**Snx13, Sorting nexin 13, Rattus norvegicus**

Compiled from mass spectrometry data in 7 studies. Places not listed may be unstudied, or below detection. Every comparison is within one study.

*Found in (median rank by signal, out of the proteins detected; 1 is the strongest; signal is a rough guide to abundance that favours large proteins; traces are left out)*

- spinal cord: rank 1900 of 6700 (2 studies, 320 to 3600)
- neurointermediate lobe of pituitary: rank 3200 of 7800 (1 study)
- kidney tubules: rank 3000 of 5900 (1 study)
- frontal cortex: rank 3800 of 6700 (1 study)
- glomerulus: rank 3900 of 6200 (1 study)
- INS-1E cells: rank 5500 of 10000 (1 study)

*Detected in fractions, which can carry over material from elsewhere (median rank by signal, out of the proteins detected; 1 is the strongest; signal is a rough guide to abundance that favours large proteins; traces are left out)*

- L6 myoblasts, membranes: rank 1500 of 6200 (1 study)

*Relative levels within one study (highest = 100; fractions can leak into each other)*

- fractions of INS-1E cells: membranes 100, whole 35, nucleus 34

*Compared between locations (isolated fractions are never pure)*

- membrane fraction vs total lysate — Rattus norvegicus INS-1E cells — 2.3× higher (n=3)